PI 40:9

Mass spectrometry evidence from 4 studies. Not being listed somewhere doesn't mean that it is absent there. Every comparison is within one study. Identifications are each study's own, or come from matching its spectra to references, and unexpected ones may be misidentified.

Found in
liver (Mus musculus) — 3 studies
BT-549 cells (Homo sapiens) — 1 study
adrenal gland (Mus musculus) — 1 study
kidney (Mus musculus) — 1 study
cerebral cortex (Mus musculus) — 1 study
brain (Mus musculus) — 1 study

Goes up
eleostearic acid (25 µM, 8 h) vs vehicle, both with non-targeting siRNA — human BT-549 breast cancer cells — 36× (n=3)
eleostearic acid (25 µM, 8 h) vs vehicle, both with ACSL1 siRNA — human BT-549 breast cancer cells — 11× (n=3)
ACSL1 siRNA vs non-targeting siRNA, both with vehicle — human BT-549 breast cancer cells — 2.1× (n=3)
Fads2 knockout vs wild type — liver of 8-10 week old male C57BL/6J mice — 2.5× (n=3)
ethanol binge (5 g/kg, 9 h) vs saline, fat-1 mice on a high-fat diet — liver of female fat-1 transgenic mice fed a high-fat diet — 1.6× (n=7)